**Homo sapiens RPS3 (Small ribosomal subunit protein uS3) (entries 1 to 296 of 1480)**

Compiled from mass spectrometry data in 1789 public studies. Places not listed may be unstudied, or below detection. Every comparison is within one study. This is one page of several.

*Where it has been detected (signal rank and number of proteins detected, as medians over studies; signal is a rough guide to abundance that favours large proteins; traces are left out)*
HEK293 Flp-In cells [rank 22 of 8400 (1 study)]
Flp-In 293 cells [rank 26 of 7700 (1 study)]
HEK293A cells [rank 21 of 4400 (1 study)]
HMy2.C1R cells [rank 38 of 7700 (1 study)]
A375R cells [rank 33 of 5600 (1 study)]
trophectoderm-like cells [rank 41 of 8600 (1 study)]
neural stem cells [rank 40 of 8400 (2 studies, 24 to 57)]
iPSC-derived cardiomyocyte differentiation culture [rank 30 of 4400 (1 study)]
colon cancer cells [rank 38 of 6100 (1 study)]
HD-MB03 cells [rank 34 of 4300 (2 studies, 23 to 45)]
olfactory neuroepithelial cells [rank 29 of 2900 (1 study)]
CD8+ CAR-T cells [rank 47 of 6400 (1 study)]
MD55A3 cells [rank 52 of 7700 (1 study)]
IMR-90 cells [rank 52 of 7500 (1 study)]
BLM cells [rank 53 of 7700 (1 study)]
SK-MEL-147 cells [rank 54 of 8000 (1 study)]
MFM223 and MDA-MB-231 cells [rank 52 of 6900 (1 study)]
TIG-3 cells [rank 51 of 6700 (1 study)]
HaCaT cells (Homo sapiens with Human alphaherpesvirus 1) [rank 48 of 5800 (1 study)]
Huh7 cells (Homo sapiens with MERS coronavirus) [rank 53 of 6900 (1 study)]
NCI-H660 cells [rank 63 of 9500 (1 study)]
LS180 cells [rank 68 of 11000 (1 study)]
293T cells (Homo sapiens with Severe acute respiratory syndrome coronavirus 2) [rank 59 of 7600 (1 study)]
GAMG cells [rank 57 of 7000 (2 studies, 50 to 64)]
hTERT RPE-1 cells [rank 58 of 7100 (3 studies, 50 to 220)]
NCI-H292 cells [rank 31 of 2000 (1 study)]
ChiPS4 cells [rank 44 of 3900 (1 study)]
1321N1 cells [rank 74 of 11000 (1 study)]
fibroblasts (Homo sapiens with Human betaherpesvirus 5) [rank 59 of 6900 (1 study)]
Flp-In T-REx 293 cells [rank 65 of 8300 (1 study)]
H1299 cells [rank 61 of 7300 (3 studies, 54 to 140)]
SD-1 cells [rank 54 of 5700 (1 study)]
HEL cells [rank 53 of 5500 (1 study)]
MV4-11 cells [rank 57 of 6300 (6 studies, 43 to 110)]
tumor pericytes [rank 54 of 5600 (1 study)]
exocrine pancreas parenchyma [rank 37 of 2500 (1 study)]
LPS141 cells [rank 62 of 6600 (1 study)]
PSN1 cells [rank 72 of 8900 (1 study)]
mobilized peripheral blood CD34+ cells [rank 70 of 8300 (1 study)]
H1792 cells [rank 42 of 2900 (1 study)]
SU.86.86 cells [rank 70 of 7900 (1 study)]
SNU-423 cells [rank 64 of 6600 (1 study)]
brain microvascular endothelial cells [rank 56 of 4900 (5 studies, 49 to 88)]
pancreas [rank 48 of 3600 (6 studies, 46 to 120)]
liver sinusoidal endothelial cells [rank 68 of 6800 (1 study)]
AC16 cells [rank 66 of 6500 (2 studies, 48 to 85)]
jejunal enteroids [rank 68 of 6700 (1 study)]
gingival fibroblasts (Homo sapiens with Human alphaherpesvirus 1) [rank 60 of 5200 (1 study)]
T-REx-293 cells [rank 70 of 7100 (2 studies, 57 to 84)]
NT2-D1 cells [rank 59 of 4800 (1 study)]
HAP1 cells [rank 72 of 7000 (12 studies, middle half 42 to 82)]
A431 cells [rank 68 of 6200 (4 studies, 30 to 230)]
neuroepithelial stem cells [rank 49 of 3200 (1 study)]
LS1034 cells [rank 77 of 7900 (1 study)]
OECM-1 cells [rank 71 of 6700 (1 study)]
MelJuSo cells [rank 62 of 5000 (2 studies)]
A549 cells (Homo sapiens with Influenza A virus) [rank 74 of 7100 (4 studies, 18 to 120)]
DKFZ-BT40 cells [rank 66 of 5600 (1 study)]
SK-MEL-28 cells [rank 74 of 7000 (2 studies, 66 to 81)]
WM239A cells [rank 75 of 7200 (1 study)]
ventricular zone [rank 45 of 2600 (1 study)]
SCC61 cells [rank 51 of 3300 (1 study)]
A673 cells [rank 69 of 5900 (2 studies, 62 to 76)]
hCMEC/D3 cells [rank 66 of 5500 (2 studies, 43 to 90)]
cultured cancer cells [rank 82 of 8300 (1 study)]
iPSC-derived cardiac cells [rank 75 of 6800 (1 study)]
RKO cells [rank 66 of 5200 (9 studies, middle half 50 to 180)]
leukemic stem/progenitor cells [rank 81 of 7800 (1 study)]
CHLA-266 cells [rank 48 of 2700 (1 study)]
pluripotent stem cells [rank 69 of 5600 (1 study)]
Hs 578T cells [rank 70 of 5600 (2 studies, 52 to 87)]
fibroblasts [rank 70 of 5700 (6 studies, 36 to 250)]
HFFF2 cells (Homo sapiens with Human betaherpesvirus 5) [rank 77 of 6800 (1 study)]
Ramos cells [rank 63 of 4500 (5 studies, 50 to 140)]
endothelial colony forming cells [rank 86 of 8300 (1 study)]
KYSE-270 cells [rank 86 of 8300 (1 study)]
SK-MEL-2 cells [rank 77 of 6600 (1 study)]
NCI-H23 cells [rank 70 of 5400 (2 studies, 66 to 75)]
induced pluripotent stem cells [rank 80 of 7000 (20 studies, middle half 53 to 110)]
OCI-AML5 cells [rank 74 of 5900 (1 study)]
rectal cancer [rank 61 of 4000 (1 study)]
SUM159PT cells [rank 72 of 5600 (6 studies, 16 to 160)]
D283 Med cells [rank 95 of 9600 (1 study)]
KM12 cells [rank 72 of 5500 (2 studies, 47 to 98)]
CHP-212 cells [rank 43 of 1900 (1 study)]
LNCaP AI cells [rank 81 of 6700 (1 study)]
N/TERT-1 keratinocytes [rank 82 of 6900 (1 study)]
HT-1080 cells [rank 71 of 5000 (5 studies, 22 to 130)]
Burkitt lymphoma tumor [rank 70 of 4900 (1 study)]
CD4+ CAR-T cells [rank 72 of 5100 (1 study)]
JHOC-5 cells [rank 84 of 6900 (2 studies, 76 to 91)]
astrocytes [rank 64 of 4000 (3 studies, 46 to 150)]
skin dermal-epidermal junction [rank 31 of 920 (1 study)]
293T cells [rank 75 of 5400 (2 studies, 59 to 91)]
H292 cells [rank 42 of 1700 (1 study)]
HL-60 cells [rank 70 of 4600 (6 studies, 38 to 680)]
cholangiocytes [rank 89 of 7500 (1 study)]
K562 cells [rank 79 of 5900 (24 studies, middle half 51 to 190)]
MEL202 R625G-DEG cells [rank 92 of 7900 (1 study)]
LS174T cells [rank 72 of 4700 (2 studies, 30 to 110)]
gastric cancer cell lines [rank 91 of 7500 (1 study)]
MOLM-13 cells [rank 74 of 4800 (4 studies, 46 to 140)]
KM12SM cells [rank 87 of 6700 (1 study)]
MCF7 and T47D cells [rank 92 of 7400 (1 study)]
KM12C cells [rank 88 of 6800 (1 study)]
iPSC-derived neurons [rank 88 of 6800 (6 studies, 49 to 220)]
embryo [rank 37 of 1200 (1 study)]
cancer cell lines [rank 90 of 6900 (2 studies, 85 to 94)]
THP-1 cells (Homo sapiens with Semliki Forest virus) [rank 76 of 4900 (1 study)]
giant cell tumor of bone cells [rank 91 of 7000 (1 study)]
HEK293 cells [rank 79 of 5300 (54 studies, middle half 54 to 130)]
stem cell-derived cerebral organoids [rank 82 of 5600 (1 study)]
BT40 cells [rank 75 of 4600 (1 study)]
OCI-AML2 cells [rank 80 of 5200 (2 studies, 35 to 120)]
EOL-1 cells [rank 85 of 5900 (1 study)]
A549 cells (Homo sapiens with Simian adenovirus Y25 with Severe acute respiratory syndrome coronavirus 2) [rank 89 of 6400 (1 study)]
cultured breast cell line [rank 93 of 6900 (1 study)]
DU145 cells [rank 88 of 6200 (2 studies, 42 to 130)]
low-grade serous ovarian cancer cells [rank 65 of 3400 (1 study)]
lymphoma cell lines [rank 110 of 9100 (1 study)]
NCI-H1975 cells [rank 83 of 5500 (2 studies, 66 to 100)]
Ewing sarcoma xenograft tumors (Homo sapiens with Mus musculus) [rank 84 of 5600 (1 study)]
iPSC-derived midbrain progenitor cells [rank 92 of 6700 (1 study)]
OSU-CLL cells [rank 33 of 840 (1 study)]
A375 cells [rank 86 of 5600 (16 studies, middle half 56 to 100)]
cortical plate [rank 58 of 2600 (1 study)]
Hep3B2.1-7 cells [rank 93 of 6600 (1 study)]
differentiated neurons [rank 65 of 3200 (1 study)]
HepAD38 cells [rank 76 of 4400 (1 study)]
HT-29 cells [rank 97 of 7100 (6 studies, 54 to 790)]
trophectoderm stem cells [rank 63 of 3000 (1 study)]
UM-UC-3 cells [rank 74 of 4100 (2 studies, 52 to 96)]
HUVEC-CS cells [rank 89 of 5900 (1 study)]
SW480 cells [rank 93 of 6500 (9 studies, middle half 69 to 100)]
exocrine pancreas [rank 88 of 5800 (2 studies, 73 to 100)]
differentiated neural progenitor cells [rank 90 of 5900 (1 study)]
A2780 cells [rank 92 of 6100 (4 studies, 58 to 120)]
SKOV3-IP1 cells [rank 93 of 6300 (1 study)]
A1847 cells [rank 78 of 4400 (1 study)]
aortic endothelial cells [rank 92 of 6100 (2 studies, 85 to 100)]
A549 cells [rank 93 of 6200 (33 studies, middle half 65 to 140)]
UT-7 cells [rank 91 of 5900 (1 study)]
HepG2 cells [rank 90 of 5700 (22 studies, middle half 63 to 110)]
SiHa cells (Homo sapiens with Human papillomavirus type 16) [rank 75 of 3900 (1 study)]
NT2 cells [rank 94 of 6100 (2 studies, 47 to 140)]
MOLT-16 cells [rank 70 of 3400 (1 study)]
Mast97 cells [rank 110 of 8700 (1 study)]
BJ-5ta cells [rank 97 of 6400 (1 study)]
lung adenocarcinoma cells [rank 91 of 5600 (3 studies, 57 to 850)]
HCT116 cells [rank 87 of 5100 (34 studies, middle half 70 to 130)]
fibroblasts (Homo sapiens with human cytomegalovirus) [rank 99 of 6600 (1 study)]
SW620 cells [rank 86 of 5000 (6 studies, 56 to 170)]
CD34+ hematopoietic stem/progenitor cells [rank 100 of 7000 (1 study)]
osteosarcoma cells [rank 100 of 7100 (1 study)]
RERF-LC-KJ cells [rank 70 of 3300 (1 study)]
glioma stem cells [rank 100 of 7000 (3 studies, 100 to 170)]
OKF6/TERT1 cells [rank 79 of 4100 (1 study)]
kidney tubular epithelial cells [rank 120 of 9200 (1 study)]
SW1990 cells [rank 100 of 7000 (1 study)]
low-grade serous ovarian carcinoma cell lines [rank 91 of 5500 (1 study)]
Huh7 cells (Homo sapiens with SARS coronavirus) [rank 99 of 6500 (1 study)]
brain endothelial cells [rank 120 of 8500 (1 study)]
HBEC3-KT cells [rank 85 of 4600 (1 study)]
telencephalic organoids [rank 96 of 5900 (1 study)]
JeKo-1 cells [rank 93 of 5500 (1 study)]
cardiac endothelial cells [rank 120 of 8400 (1 study)]
SIG-M5 cells [rank 96 of 5800 (1 study)]
H4 neuroglioma cells [rank 74 of 3500 (1 study)]
SH-SY5Y cells [rank 110 of 7100 (16 studies, middle half 73 to 140)]
EA.hy926 cells [rank 110 of 7900 (2 studies, 110 to 120)]
RD cells [rank 110 of 7700 (2 studies, 67 to 160)]
143B cells [rank 85 of 4500 (1 study)]
SKM-1 cells [rank 98 of 6000 (1 study)]
Huh7 cells [rank 100 of 6500 (14 studies, middle half 53 to 130)]
DKFZ-BT66 cells [rank 96 of 5700 (1 study)]
N/TERT keratinocytes [rank 87 of 4700 (1 study)]
SW1463 cells [rank 120 of 8600 (1 study)]
HPAF-II cells [rank 67 of 2700 (3 studies, 40 to 120)]
Huh7 cells (Homo sapiens with Severe acute respiratory syndrome coronavirus 2) [rank 99 of 5900 (2 studies, 94 to 100)]
iPSC-derived endothelial cells [rank 110 of 6700 (1 study)]
microglia [rank 110 of 7200 (1 study)]
T24 cells [rank 86 of 4400 (4 studies, 71 to 200)]
bone marrow reticulocytes [rank 54 of 1700 (1 study)]
ML-2 cells [rank 99 of 5800 (1 study)]
UMRC-2 cells [rank 64 of 2400 (1 study)]
OCI cells [rank 70 of 2900 (1 study)]
ES-2 cells [rank 91 of 4800 (1 study)]
THP-1 macrophages (Homo sapiens with Vaccinia virus) [rank 110 of 7200 (1 study)]
SUP-T1 cells [rank 68 of 2700 (2 studies, 58 to 79)]
IGROV1 cells [rank 95 of 5200 (1 study)]
TT cells [rank 120 of 8100 (1 study)]
COR-L24 cells [rank 120 of 8500 (1 study)]
T cells [rank 81 of 3700 (7 studies, 21 to 250)]
HFFF-TERT fibroblasts (Homo sapiens with Vaccinia virus) [rank 110 of 6900 (2 studies, 89 to 130)]
HUVEC [rank 100 of 6000 (7 studies, 59 to 150)]
MUTZ-3 cells [rank 86 of 4200 (1 study)]
HFF-1 cells (Homo sapiens with Human betaherpesvirus 5) [rank 95 of 5100 (1 study)]
intrahepatic cholangiocarcinoma cell lines [rank 69 of 2700 (1 study)]
epidermis of skin equivalent [rank 81 of 3700 (1 study)]
KG-1 cells [rank 100 of 6000 (1 study)]
mesangial cells [rank 110 of 6800 (1 study)]
JSQ-3 cells [rank 77 of 3300 (1 study)]
MDA-MB-468 cells [rank 100 of 5600 (5 studies, 79 to 160)]
aortic smooth muscle cells [rank 98 of 5300 (1 study)]
melanoma [rank 120 of 7300 (3 studies, 100 to 190)]
lentoid bodies [rank 130 of 8700 (1 study)]
breast cell lines [rank 66 of 2300 (1 study)]
MM6 cells [rank 100 of 5900 (1 study)]
H441 cells [rank 120 of 7600 (3 studies, 100 to 160)]
VL-17A cells [rank 110 of 6100 (1 study)]
RMG-1 cells [rank 69 of 2500 (1 study)]
SNU-C5 cells (Homo sapiens with Escherichia coli) [rank 130 of 9100 (1 study)]
MIA PaCa-2 cells [rank 98 of 5100 (13 studies, middle half 82 to 150)]
HEL92.1.7 cells [rank 100 of 5800 (1 study)]
SCaBER cells [rank 100 of 5400 (1 study)]
cerebral organoids [rank 100 of 5400 (9 studies, middle half 72 to 150)]
DLD-1 cells [rank 85 of 3800 (9 studies, middle half 72 to 100)]
bone marrow mesenchymal stem cells [rank 87 of 4000 (3 studies, 69 to 100)]
Merkel cell carcinoma xenograft tumor (Homo sapiens with Mus musculus) [rank 140 of 11000 (1 study)]
AGS cells [rank 100 of 5300 (3 studies, 99 to 130)]
iPSC-derived cardioids [rank 95 of 4600 (1 study)]
EGI-1 cells [rank 110 of 5800 (1 study)]
H9 embryonic stem cells [rank 95 of 4600 (1 study)]
WM-266-4 cells [rank 70 of 2500 (1 study)]
osteoblasts [rank 120 of 7100 (1 study)]
Calu-3 cells [rank 120 of 7400 (2 studies, 78 to 170)]
kidney endothelial cells [rank 130 of 8500 (1 study)]
WI-38 cells [rank 72 of 2500 (1 study)]
maternal-fetal contact region [rank 50 of 1200 (1 study)]
pericytes [rank 120 of 6500 (1 study)]
HEK293T cells [rank 99 of 4700 (50 studies, middle half 61 to 130)]
monocytes (Homo sapiens with Zika virus) [rank 77 of 2800 (1 study)]
colorectal adenoma [rank 100 of 5200 (2 studies, 79 to 130)]
hematopoietic stem cells [rank 85 of 3500 (1 study)]
KCNR cells [rank 140 of 8700 (1 study)]
HFFF-TERT fibroblasts [rank 120 of 6900 (2 studies, 94 to 150)]
colorectal cancer organoids [rank 98 of 4600 (4 studies, 57 to 960)]
PC-3 cells [rank 110 of 5800 (10 studies, middle half 82 to 140)]
A549 cells (Homo sapiens with Influenza B virus) [rank 110 of 5300 (1 study)]
LNCaP cells [rank 100 of 5000 (8 studies, middle half 65 to 110)]
SK-N-BE(2) cells [rank 120 of 6600 (2 studies)]
iPSC-derived dopaminergic neurons [rank 140 of 8800 (1 study)]
PL45 cells [rank 73 of 2500 (1 study)]
CD34+ bone marrow cells [rank 94 of 4100 (1 study)]
PLB-985 cells [rank 110 of 5900 (1 study)]
Huh1 cells [rank 110 of 5900 (2 studies, 57 to 170)]
MAST109 cells [rank 140 of 8700 (1 study)]
PL-21 cells [rank 110 of 5700 (1 study)]
ovarian tumor [rank 130 of 7300 (3 studies, 120 to 170)]
TEX cells [rank 120 of 6800 (1 study)]
T2 cells [rank 100 of 4700 (1 study)]
U2OS cells [rank 100 of 4800 (20 studies, middle half 82 to 140)]
ACH-3P cells [rank 76 of 2600 (1 study)]
KG-1a cells [rank 120 of 6000 (1 study)]
SNU-C5 cells [rank 130 of 8000 (1 study)]
lung endothelial cells [rank 140 of 8500 (1 study)]
H4 cells [rank 110 of 5100 (1 study)]
IMR-32 cells [rank 85 of 3200 (1 study)]
RPE1 cells [rank 82 of 3000 (6 studies, 49 to 310)]
dermal fibroblasts [rank 110 of 5300 (10 studies, middle half 74 to 180)]
urothelial cells (Homo sapiens with BK polyomavirus) [rank 130 of 7500 (1 study)]
HFFF-TERT fibroblasts (Homo sapiens with Human betaherpesvirus 5) [rank 130 of 7000 (2 studies, 88 to 170)]
iPSC-derived astrocytes (Homo sapiens with JC polyomavirus) [rank 130 of 7600 (1 study)]
CD4+CCR6+ T cells [rank 110 of 5000 (1 study)]
U-937 cells [rank 110 of 4900 (7 studies, 23 to 180)]
mesenchymal stem cells [rank 110 of 4800 (4 studies, 45 to 150)]
renal proximal tubular epithelial cells (Homo sapiens with BK polyomavirus) [rank 130 of 7500 (1 study)]
bladder cancer cell lines [rank 110 of 4900 (1 study)]
Jurkat cells [rank 110 of 5000 (20 studies, middle half 84 to 160)]
HFE145 cells [rank 75 of 2400 (1 study)]
SK-N-BE(2) cells (Homo sapiens with Human alphaherpesvirus 3) [rank 120 of 5600 (1 study)]
NIH:OVCAR-3 cells [rank 110 of 4900 (1 study)]
ME-1 cells [rank 120 of 5800 (1 study)]
OPM-2 cells [rank 140 of 8100 (1 study)]
ERα-CALUX cells [rank 110 of 4700 (1 study)]
AC16 cells (Homo sapiens with Severe acute respiratory syndrome coronavirus 2) [rank 100 of 4400 (1 study)]
cancer-associated fibroblasts [rank 130 of 6700 (2 studies, 120 to 130)]
BT-474 cells [rank 120 of 5800 (4 studies, 83 to 360)]
LM3 cells [rank 110 of 5300 (1 study)]
prostate cancer organoids [rank 130 of 7100 (1 study)]
BE(2)-C cells [rank 120 of 5400 (2 studies)]
THP-1 cells [rank 100 of 4400 (20 studies, middle half 78 to 170)]
blood outgrowth endothelial cells [rank 140 of 8300 (1 study)]
MKN cells [rank 74 of 2200 (1 study)]
chronic lymphocytic leukemia cells [rank 97 of 3800 (3 studies, 62 to 110)]
liver endothelial cells [rank 140 of 8400 (1 study)]
SK-N-SH cells (Homo sapiens with Severe acute respiratory syndrome coronavirus 2) [rank 110 of 4600 (1 study)]
renal proximal tubular epithelial cells [rank 140 of 7500 (1 study)]
urothelial cells [rank 140 of 7500 (1 study)]
dermal microvascular endothelial cells [rank 130 of 6700 (2 studies, 130 to 140)]
C1R cells [rank 77 of 2200 (1 study)]
Purkinje cells [rank 95 of 3400 (1 study)]
Calu-3 cells (Homo sapiens with Severe acute respiratory syndrome coronavirus 2) [rank 140 of 7400 (4 studies, 78 to 170)]
CD4+ T cells [rank 120 of 5200 (4 studies, 61 to 160)]
induced hepatocytes [rank 120 of 5900 (1 study)]
A431/CCKBR cells [rank 97 of 3500 (1 study)]